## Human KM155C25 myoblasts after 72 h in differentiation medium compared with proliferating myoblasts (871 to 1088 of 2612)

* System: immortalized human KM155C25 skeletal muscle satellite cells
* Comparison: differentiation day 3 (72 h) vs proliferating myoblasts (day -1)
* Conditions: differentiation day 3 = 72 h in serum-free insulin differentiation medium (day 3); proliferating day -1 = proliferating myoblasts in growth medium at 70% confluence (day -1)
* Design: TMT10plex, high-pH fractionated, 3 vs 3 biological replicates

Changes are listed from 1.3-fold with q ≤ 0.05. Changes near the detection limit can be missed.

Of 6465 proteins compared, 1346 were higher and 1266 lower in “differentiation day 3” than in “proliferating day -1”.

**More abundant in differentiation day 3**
* LPCAT3 Lysophospholipid acyltransferase 5 [Q6P1A2] — 1.7×, 3/3 agree
* TIMM8B Mitochondrial import inner membrane translocase subunit Tim8 B [Q9Y5J9] — 1.7×, 3/3 agree
* MATR3 Matrin-3 [P43243] — 1.7×, 3/3 agree
* NDUFB5 NADH dehydrogenase [ubiquinone] 1 beta subcomplex subunit 5, mitochondrial [O43674] — 1.7×, 3/3 agree
* DYRK1A Dual specificity tyrosine-phosphorylation-regulated kinase 1A [Q13627] — 1.7×, 3/3 agree
* SLC35B1 Solute carrier family 35 member B1 [P78383] — 1.7×, 3/3 agree
* TAPBPL Tapasin-related protein [Q9BX59] — 1.7×, 3/3 agree
* CELF1 CUGBP Elav-like family member 1 [Q92879] — 1.7×, 3/3 agree
* PALMD Palmdelphin [Q9NP74] — 1.7×, 3/3 agree
* HLA-A HLA class I histocompatibility antigen, A alpha chain [P04439] — 1.7×, 3/3 agree
* PCBD2 Pterin-4-alpha-carbinolamine dehydratase 2 [Q9H0N5] — 1.7×, 3/3 agree
* IDUA Alpha-L-iduronidase [P35475] — 1.7×, 3/3 agree
* UTRN Utrophin [P46939] — 1.7×, 3/3 agree
* ZBTB10 Zinc finger and BTB domain-containing protein 10 [Q96DT7] — 1.7×, 3/3 agree
* ATP5PF ATP synthase peripheral stalk subunit F6, mitochondrial [P18859] — 1.7×, 3/3 agree
* SNX13 Sorting nexin-13 [Q9Y5W8] — 1.7×, 3/3 agree
* PHYH Phytanoyl-CoA dioxygenase, peroxisomal [O14832] — 1.7×, 3/3 agree
* PLCE1 1-phosphatidylinositol 4,5-bisphosphate phosphodiesterase epsilon-1 [Q9P212] — 1.7×, 3/3 agree
* CACNA2D1 Voltage-dependent calcium channel subunit alpha-2/delta-1 [P54289] — 1.7×, 3/3 agree
* MRPS10 Small ribosomal subunit protein uS10m [P82664] — 1.7×, 3/3 agree
* AKAP9 A-kinase anchor protein 9 [Q99996] — 1.7×, 3/3 agree
* RAB15 Ras-related protein Rab-15 [P59190] — 1.6×, 3/3 agree
* MMAB Corrinoid adenosyltransferase MMAB [Q96EY8] — 1.6×, 3/3 agree
* ATP1A1 Sodium/potassium-transporting ATPase subunit alpha-1 [P05023] — 1.6×, 3/3 agree
* PARP14 Protein mono-ADP-ribosyltransferase PARP14 [Q460N5] — 1.6×, 3/3 agree
* FHL3 Four and a half LIM domains protein 3 [Q13643] — 1.6×, 3/3 agree
* ACOT2 Acyl-coenzyme A thioesterase 2, mitochondrial [P49753] — 1.6×, 3/3 agree
* FHOD3 FH1/FH2 domain-containing protein 3 [Q2V2M9] — 1.6×, 3/3 agree
* MVD Diphosphomevalonate decarboxylase [P53602] — 1.6×, 3/3 agree
* GASK1B Golgi-associated kinase 1B [Q6UWH4] — 1.6×, 3/3 agree
* PDGFRB Platelet-derived growth factor receptor beta [P09619] — 1.6×, 3/3 agree
* ACYP2 Acylphosphatase-2 [P14621] — 1.6×, 3/3 agree
* GRN Progranulin [P28799] — 1.6×, 3/3 agree
* SYNE1 Nesprin-1 [Q8NF91] — 1.6×, 3/3 agree
* SUSD5 Sushi domain-containing protein 5 [O60279] — 1.6×, 3/3 agree
* OTUD3 OTU domain-containing protein 3 [Q5T2D3] — 1.6×, 3/3 agree
* ZSCAN18 Zinc finger and SCAN domain-containing protein 18 [Q8TBC5] — 1.6×, 3/3 agree
* PHPT1 14 kDa phosphohistidine phosphatase [Q9NRX4] — 1.6×, 3/3 agree
* LRBA Lipopolysaccharide-responsive and beige-like anchor protein [P50851] — 1.6×, 3/3 agree
* ANXA11 Annexin A11 [P50995] — 1.6×, 3/3 agree
* FECH Ferrochelatase, mitochondrial [P22830] — 1.6×, 3/3 agree
* BCL2L13 Bcl-2-like protein 13 [Q9BXK5] — 1.6×, 3/3 agree
* PCCA Propionyl-CoA carboxylase alpha chain, mitochondrial [P05165] — 1.6×, 3/3 agree
* MCCC1 Methylcrotonoyl-CoA carboxylase subunit alpha, mitochondrial [Q96RQ3] — 1.6×, 3/3 agree
* CUL7 Cullin-7 [Q14999] — 1.6×, 3/3 agree
* CEP170B Centrosomal protein of 170 kDa protein B [Q9Y4F5] — 1.6×, 3/3 agree
* FURIN Furin [P09958] — 1.6×, 3/3 agree
* CDC42EP2 Cdc42 effector protein 2 [O14613] — 1.6×, 3/3 agree
* COQ5 2-methoxy-6-polyprenyl-1,4-benzoquinol methylase, mitochondrial [Q5HYK3] — 1.6×, 3/3 agree
* STON2 Stonin-2 [Q8WXE9] — 1.6×, 3/3 agree
* STAT3 Signal transducer and activator of transcription 3 [P40763] — 1.6×, 3/3 agree
* ANO6 Anoctamin-6 [Q4KMQ2] — 1.6×, 3/3 agree
* COQ7 NADPH-dependent 3-demethoxyubiquinone 3-hydroxylase, mitochondrial [Q99807] — 1.6×, 3/3 agree
* CYBRD1 Plasma membrane ascorbate-dependent reductase CYBRD1 [Q53TN4] — 1.6×, 3/3 agree
* ETFDH Electron transfer flavoprotein-ubiquinone oxidoreductase, mitochondrial [Q16134] — 1.6×, 3/3 agree
* CRBN Protein cereblon [Q96SW2] — 1.6×, 3/3 agree
* SGCD Delta-sarcoglycan [Q92629] — 1.6×, 3/3 agree
* SLC25A11 Mitochondrial 2-oxoglutarate/malate carrier protein [Q02978] — 1.6×, 3/3 agree
* CRELD2 Protein disulfide isomerase CRELD2 [Q6UXH1] — 1.6×, 3/3 agree
* CRAT Carnitine O-acetyltransferase [P43155] — 1.6×, 3/3 agree
* PLAAT3 Phospholipase A and acyltransferase 3 [P53816] — 1.6×, 3/3 agree
* ZNF512B Zinc finger protein 512B [Q96KM6] — 1.6×, 3/3 agree
* STAT5A Signal transducer and activator of transcription 5A [P42229] — 1.6×, 3/3 agree
* HMGN3 High mobility group nucleosome-binding domain-containing protein 3 [Q15651] — 1.6×, 3/3 agree
* NAGLU Alpha-N-acetylglucosaminidase [P54802] — 1.6×, 3/3 agree
* MTRES1 Mitochondrial transcription rescue factor 1 [Q9P0P8] — 1.6×, 3/3 agree
* HADH Hydroxyacyl-coenzyme A dehydrogenase, mitochondrial [Q16836] — 1.6×, 3/3 agree
* BCKDHA 2-oxoisovalerate dehydrogenase subunit alpha, mitochondrial [P12694] — 1.6×, 3/3 agree
* NCOA1 Nuclear receptor coactivator 1 [Q15788] — 1.6×, 3/3 agree
* RUNX1 Runt-related transcription factor 1 [Q01196] — 1.6×, 3/3 agree
* HDHD5 Haloacid dehalogenase-like hydrolase domain-containing 5 [Q9BXW7] — 1.6×, 3/3 agree
* DCP2 m7GpppN-mRNA hydrolase [Q8IU60] — 1.6×, 3/3 agree
* ALPK2 Alpha-protein kinase 2 [Q86TB3] — 1.6×, 3/3 agree
* LMBRD2 G-protein coupled receptor-associated protein LMBRD2 [Q68DH5] — 1.6×, 3/3 agree
* JPT1 Jupiter microtubule associated homolog 1 [Q9UK76] — 1.6×, 3/3 agree
* ACSL3 Fatty acid CoA ligase Acsl3 [O95573] — 1.6×, 3/3 agree
* STRN3 Striatin-3 [Q13033] — 1.6×, 3/3 agree
* MIDEAS Mitotic deacetylase-associated SANT domain protein [Q6PJG2] — 1.6×, 3/3 agree
* TMEM70 Transmembrane protein 70, mitochondrial [Q9BUB7] — 1.6×, 3/3 agree
* DCAF8 DDB1- and CUL4-associated factor 8 [Q5TAQ9] — 1.6×, 3/3 agree
* MTSS2 Protein MTSS 2 [Q765P7] — 1.6×, 3/3 agree
* GALNS N-acetylgalactosamine-6-sulfatase [P34059] — 1.6×, 3/3 agree
* RTN2 Reticulon-2 [O75298] — 1.6×, 3/3 agree
* MICAL1 [F-actin]-monooxygenase MICAL1 [Q8TDZ2] — 1.6×, 3/3 agree
* CDK5 Cyclin-dependent kinase 5 [Q00535] — 1.6×, 3/3 agree
* DNAJC16 DnaJ homolog subfamily C member 16 [Q9Y2G8] — 1.6×, 3/3 agree
* COMMD10 COMM domain-containing protein 10 [Q9Y6G5] — 1.6×, 3/3 agree
* TTC13 Tetratricopeptide repeat protein 13 [Q8NBP0] — 1.6×, 3/3 agree
* COL6A2 Collagen alpha-2(VI) chain [P12110] — 1.6×, 3/3 agree
* CANX Calnexin [P27824] — 1.6×, 3/3 agree
* MICU2 Calcium uptake protein 2, mitochondrial [Q8IYU8] — 1.6×, 3/3 agree
* ZBTB18 Zinc finger and BTB domain-containing protein 18 [Q99592] — 1.6×, 3/3 agree
* PPIC Peptidyl-prolyl cis-trans isomerase C [P45877] — 1.6×, 3/3 agree
* PDCD4 Programmed cell death protein 4 [Q53EL6] — 1.6×, 3/3 agree
* INPP5K Inositol polyphosphate 5-phosphatase K [Q9BT40] — 1.6×, 3/3 agree
* PRMT1 Protein arginine N-methyltransferase 1 [Q99873] — 1.6×, 3/3 agree
* ARHGEF17 Rho guanine nucleotide exchange factor 17 [Q96PE2] — 1.6×, 3/3 agree
* EPDR1 Mammalian ependymin-related protein 1 [Q9UM22] — 1.6×, 3/3 agree
* IBTK Inhibitor of Bruton tyrosine kinase [Q9P2D0] — 1.6×, 3/3 agree
* IDI1 Isopentenyl-diphosphate Delta-isomerase 1 [Q13907] — 1.6×, 3/3 agree
* TMEM134 Transmembrane protein 134 [Q9H6X4] — 1.6×, 3/3 agree
* TIMM44 Mitochondrial import inner membrane translocase subunit TIM44 [O43615] — 1.6×, 3/3 agree
* GSTM2 Glutathione S-transferase Mu 2 [P28161] — 1.6×, 3/3 agree
* CCDC9B Coiled-coil domain-containing protein 9B [Q6ZUT6] — 1.6×, 3/3 agree
* CUL5 Cullin-5 [Q93034] — 1.6×, 3/3 agree
* SUN2 SUN domain-containing protein 2 [Q9UH99] — 1.6×, 3/3 agree
* NUCKS1 Nuclear ubiquitous casein and cyclin-dependent kinase substrate 1 [Q9H1E3] — 1.6×, 3/3 agree
* RBM24 RNA-binding protein 24 [Q9BX46] — 1.6×, 3/3 agree
* THNSL1 Threonine synthase-like 1 [Q8IYQ7] — 1.6×, 3/3 agree

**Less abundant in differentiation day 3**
* CTPS1 CTP synthase 1 [P17812] — 1.7×, 3/3 agree
* PTPN9 Tyrosine-protein phosphatase non-receptor type 9 [P43378] — 1.7×, 3/3 agree
* NUP50 Nuclear pore complex protein Nup50 [Q9UKX7] — 1.7×, 3/3 agree
* RPL5 Large ribosomal subunit protein uL18 [P46777] — 1.7×, 3/3 agree
* PABPC1 Polyadenylate-binding protein 1 [P11940] — 1.7×, 3/3 agree
* ANXA1 Annexin A1 [P04083] — 1.7×, 3/3 agree
* SRSF10 Serine/arginine-rich splicing factor 10 [O75494] — 1.7×, 3/3 agree
* DIAPH1 Protein diaphanous homolog 1 [O60610] — 1.7×, 3/3 agree
* CFAP20 Cilia- and flagella-associated protein 20 [Q9Y6A4] — 1.7×, 3/3 agree
* RHEB GTP-binding protein Rheb [Q15382] — 1.7×, 3/3 agree
* CHD9 Chromodomain-helicase-DNA-binding protein 9 [Q3L8U1] — 1.7×, 3/3 agree
* AK5 Adenylate kinase isoenzyme 5 [Q9Y6K8] — 1.7×, 3/3 agree
* POLA1 DNA polymerase alpha catalytic subunit [P09884] — 1.7×, 3/3 agree
* NSL1 Kinetochore-associated protein NSL1 homolog [Q96IY1] — 1.7×, 3/3 agree
* PALLD Palladin [Q8WX93] — 1.7×, 3/3 agree
* HSPA8 Heat shock cognate 71 kDa protein [P11142] — 1.7×, 3/3 agree
* CFL1 Cofilin-1 [P23528] — 1.7×, 3/3 agree
* EFNB2 Ephrin-B2 [P52799] — 1.7×, 3/3 agree
* SPAG1 Sperm-associated antigen 1 [Q07617] — 1.7×, 3/3 agree
* DSN1 Kinetochore-associated protein DSN1 homolog [Q9H410] — 1.7×, 3/3 agree
* GOLM1 Golgi membrane protein 1 [Q8NBJ4] — 1.7×, 3/3 agree
* ANKLE2 Ankyrin repeat and LEM domain-containing protein 2 [Q86XL3] — 1.7×, 3/3 agree
* TBCA Tubulin-specific chaperone A [O75347] — 1.7×, 3/3 agree
* SUZ12 Polycomb protein SUZ12 [Q15022] — 1.7×, 3/3 agree
* ARHGAP22 Rho GTPase-activating protein 22 [Q7Z5H3] — 1.7×, 3/3 agree
* VANGL1 Vang-like protein 1 [Q8TAA9] — 1.7×, 3/3 agree
* SMARCD2 SWI/SNF-related matrix-associated actin-dependent regulator of chromatin subfamily D member 2 [Q92925] — 1.7×, 3/3 agree
* OSBP2 Oxysterol-binding protein 2 [Q969R2] — 1.7×, 3/3 agree
* ITGA5 Integrin alpha-5 [P08648] — 1.7×, 3/3 agree
* TGFBI Transforming growth factor-beta-induced protein ig-h3 [Q15582] — 1.7×, 3/3 agree
* PICALM Phosphatidylinositol-binding clathrin assembly protein [Q13492] — 1.6×, 3/3 agree
* RPSA Small ribosomal subunit protein uS2 [P08865] — 1.6×, 3/3 agree
* DNAJC17 DnaJ homolog subfamily C member 17 [Q9NVM6] — 1.6×, 3/3 agree
* ARPC1A Actin-related protein 2/3 complex subunit 1A [Q92747] — 1.6×, 3/3 agree
* EIF2B1 Translation initiation factor eIF2B subunit alpha [Q14232] — 1.6×, 3/3 agree
* EPG5 Ectopic P granules protein 5 homolog [Q9HCE0] — 1.6×, 3/3 agree
* LDHA L-lactate dehydrogenase A chain [P00338] — 1.6×, 3/3 agree
* LTBP2 Latent-transforming growth factor beta-binding protein 2 [Q14767] — 1.6×, 3/3 agree
* BANF1 Barrier-to-autointegration factor [O75531] — 1.6×, 3/3 agree
* DCK Deoxycytidine kinase [P27707] — 1.6×, 3/3 agree
* SEC11A Signal peptidase complex catalytic subunit SEC11A [P67812] — 1.6×, 3/3 agree
* RPL24 Large ribosomal subunit protein eL24 [P83731] — 1.6×, 3/3 agree
* PTMA Prothymosin alpha [P06454] — 1.6×, 3/3 agree
* ENSA Alpha-endosulfine [O43768] — 1.6×, 3/3 agree
* LGALS3 Galectin-3 [P17931] — 1.6×, 3/3 agree
* EGFR Epidermal growth factor receptor [P00533] — 1.6×, 3/3 agree
* RGS17 Regulator of G-protein signaling 17 [Q9UGC6] — 1.6×, 3/3 agree
* TRAM1 Translocating chain-associated membrane protein 1 [Q15629] — 1.6×, 3/3 agree
* CTTNBP2NL CTTNBP2 N-terminal-like protein [Q9P2B4] — 1.6×, 3/3 agree
* CLIC1 Chloride intracellular channel protein 1 [O00299] — 1.6×, 3/3 agree
* MRC2 C-type mannose receptor 2 [Q9UBG0] — 1.6×, 3/3 agree
* NASP Nuclear autoantigenic sperm protein [P49321] — 1.6×, 3/3 agree
* PAK4 Serine/threonine-protein kinase PAK 4 [O96013] — 1.6×, 3/3 agree
* LAMB1 Laminin subunit beta-1 [P07942] — 1.6×, 3/3 agree
* BAIAP2 BAR/IMD domain-containing adapter protein 2 [Q9UQB8] — 1.6×, 3/3 agree
* XRCC5 X-ray repair cross-complementing protein 5 [P13010] — 1.6×, 3/3 agree
* SAMD1 Sterile alpha motif domain-containing protein 1 [Q6SPF0] — 1.6×, 3/3 agree
* RPS7 Small ribosomal subunit protein eS7 [P62081] — 1.6×, 3/3 agree
* MOV10 Helicase MOV-10 [Q9HCE1] — 1.6×, 3/3 agree
* ZFP36L2 mRNA decay activator protein ZFP36L2 [P47974] — 1.6×, 3/3 agree
* RPS3A Small ribosomal subunit protein eS1 [P61247] — 1.6×, 3/3 agree
* TRIOBP TRIO and F-actin-binding protein [Q9H2D6] — 1.6×, 3/3 agree
* ANKRD13A Ankyrin repeat domain-containing protein 13A [Q8IZ07] — 1.6×, 3/3 agree
* ZYX Zyxin [Q15942] — 1.6×, 3/3 agree
* MSH6 DNA mismatch repair protein Msh6 [P52701] — 1.6×, 3/3 agree
* UHRF2 E3 ubiquitin-protein ligase UHRF2 [Q96PU4] — 1.6×, 3/3 agree
* UBE2E3 Ubiquitin-conjugating enzyme E2 E3 [Q969T4] — 1.6×, 3/3 agree
* TNS3 Tensin-3 [Q68CZ2] — 1.6×, 3/3 agree
* POLE3 DNA polymerase epsilon subunit 3 [Q9NRF9] — 1.6×, 3/3 agree
* GAPDH Glyceraldehyde-3-phosphate dehydrogenase [P04406] — 1.6×, 3/3 agree
* PDLIM5 PDZ and LIM domain protein 5 [Q96HC4] — 1.6×, 3/3 agree
* LRP1 Prolow-density lipoprotein receptor-related protein 1 [Q07954] — 1.6×, 3/3 agree
* FBN1 Fibrillin-1 [P35555] — 1.6×, 3/3 agree
* RPL36 Large ribosomal subunit protein eL36 [Q9Y3U8] — 1.6×, 3/3 agree
* TNC Tenascin [P24821] — 1.6×, 3/3 agree
* PHC2 Polyhomeotic-like protein 2 [Q8IXK0] — 1.6×, 3/3 agree
* MYL12B Myosin regulatory light chain 12B [O14950] — 1.6×, 3/3 agree
* NRAS GTPase NRas [P01111] — 1.6×, 3/3 agree
* REEP3 Receptor expression-enhancing protein 3 [Q6NUK4] — 1.6×, 3/3 agree
* WDR4 tRNA (guanine-N(7)-)-methyltransferase non-catalytic subunit WDR4 [P57081] — 1.6×, 3/3 agree
* TIMP1 Metalloproteinase inhibitor 1 [P01033] — 1.6×, 3/3 agree
* PBDC1 Protein PBDC1 [Q9BVG4] — 1.6×, 3/3 agree
* POLD2 DNA polymerase delta subunit 2 [P49005] — 1.6×, 3/3 agree
* PFKP ATP-dependent 6-phosphofructokinase, platelet type [Q01813] — 1.6×, 3/3 agree
* SMAP2 Stromal membrane-associated protein 2 [Q8WU79] — 1.6×, 3/3 agree
* PDLIM7 PDZ and LIM domain protein 7 [Q9NR12] — 1.6×, 3/3 agree
* CNN3 Calponin-3 [Q15417] — 1.6×, 3/3 agree
* RTN1 Reticulon-1 [Q16799] — 1.6×, 3/3 agree
* DDX19A ATP-dependent RNA helicase DDX19A [Q9NUU7] — 1.6×, 3/3 agree
* TAX1BP3 Tax1-binding protein 3 [O14907] — 1.6×, 3/3 agree
* MARCKSL1 MARCKS-related protein [P49006] — 1.6×, 3/3 agree
* MAPRE2 Microtubule-associated protein RP/EB family member 2 [Q15555] — 1.6×, 3/3 agree
* KIAA0586 Protein TALPID3 [Q9BVV6] — 1.6×, 3/3 agree
* RNF34 E3 ubiquitin-protein ligase RNF34 [Q969K3] — 1.6×, 3/3 agree
* ACTL6A Actin-like protein 6A [O96019] — 1.6×, 3/3 agree
* RAVER1 Ribonucleoprotein PTB-binding 1 [Q8IY67] — 1.6×, 3/3 agree
* CLEC11A C-type lectin domain family 11 member A [Q9Y240] — 1.6×, 3/3 agree
* WDR1 WD repeat-containing protein 1 [O75083] — 1.6×, 3/3 agree
* QSER1 Glutamine and serine-rich protein 1 [Q2KHR3] — 1.6×, 3/3 agree
* CNN2 Calponin-2 [Q99439] — 1.6×, 3/3 agree
* PAWR PRKC apoptosis WT1 regulator protein [Q96IZ0] — 1.6×, 3/3 agree
* GAK Cyclin-G-associated kinase [O14976] — 1.6×, 3/3 agree
* MYH9 Myosin-9 [P35579] — 1.6×, 3/3 agree
* COL12A1 Collagen alpha-1(XII) chain [Q99715] — 1.6×, 3/3 agree
* HMGA2 High mobility group protein HMGI-C [P52926] — 1.6×, 3/3 agree
* ANXA5 Annexin A5 [P08758] — 1.6×, 3/3 agree
* SLIRP SRA stem-loop-interacting RNA-binding protein, mitochondrial [Q9GZT3] — 1.6×, 3/3 agree
* NLRP10 NACHT, LRR and PYD domains-containing protein 10 [Q86W26] — 1.6×, 3/3 agree
* FLNA Filamin-A [P21333] — 1.6×, 3/3 agree